# Serum lipids in secondary progressive versus benign multiple sclerosis, negative-ion LC-MS

Serum lipids from people with secondary progressive multiple sclerosis were compared with those from people with benign MS, using reversed-phase LC-MS in negative-ion mode. Secondary progressive MS follows an initial relapsing course and brings steadily worsening disability, whereas benign MS leaves little disability after many years. The study was motivated by blood gene expression pointing to heme and iron handling and to arachidonate 12-lipoxygenase activity in progressive disease.

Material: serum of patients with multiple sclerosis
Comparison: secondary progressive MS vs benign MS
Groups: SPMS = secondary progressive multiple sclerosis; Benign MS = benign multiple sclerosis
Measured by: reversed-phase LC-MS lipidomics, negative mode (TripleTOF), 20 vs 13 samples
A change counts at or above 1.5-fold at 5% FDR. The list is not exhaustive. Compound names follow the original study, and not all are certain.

Of 163 compounds compared, 10 were higher and none lower in “SPMS” than in “Benign MS”.

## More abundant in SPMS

| name | fold change | same direction in |
| --- | --- | --- |
| PS 38:4 | 3.7-fold | 18/20 |
| FA 20:0 | 1.8-fold | 15/20 |
| PE P-42:4 | 1.8-fold | 20/20 |
| FA 24:2 | 1.7-fold | 18/20 |
| Arachidonic acid | 1.7-fold | 17/20 |
| FA 20:1 | 1.7-fold | 19/20 |
| PE P-38:4 | 1.6-fold | 19/20 |
| FA 22:3 | 1.6-fold | 18/20 |
| FA 20:2 | 1.5-fold | 19/20 |
| FA 18:2 | 1.5-fold | 19/20 |

Most of the lipids higher in progressive disease are free fatty acids, among them arachidonic acid, the substrate of 12-lipoxygenase, along with several long-chain and polyunsaturated species and two ether-linked PE species. Circulating free fatty acids also respond to fasting, adiposity, medication and delays in sample processing, so such differences may not be specific to disease course.